Title: Neurospora crassa NCU08507, Zinc finger protein zpr1

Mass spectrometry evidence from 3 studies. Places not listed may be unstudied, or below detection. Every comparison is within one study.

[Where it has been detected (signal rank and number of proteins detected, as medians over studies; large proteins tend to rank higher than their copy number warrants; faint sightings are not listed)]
- conidia [rank 690 of 3600 (1 study)]
- cultured cells [rank 820 of 3200 (2 studies, 540 to 1100)]
- mycelium [rank 1000 of 3600 (1 study)]